**rpsA (30S ribosomal protein S1), Clostridioides difficile**

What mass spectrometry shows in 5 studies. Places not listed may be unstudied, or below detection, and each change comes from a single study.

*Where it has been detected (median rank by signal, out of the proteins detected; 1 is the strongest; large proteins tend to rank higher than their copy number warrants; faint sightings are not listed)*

* cultured cells (Clostridioides difficile with Agathobacter rectalis)	no. 150 of 1700 (1 study)
* cultured cells	no. 170 of 1600 (3 studies, 120 to 260)
* spores	no. 440 of 1100 (1 study)

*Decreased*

* spores of Clostridioides difficile 630 vs vegetative cells of Clostridioides difficile 630 grown in culture | spores vs vegetative cells | 1.6-fold (n=3)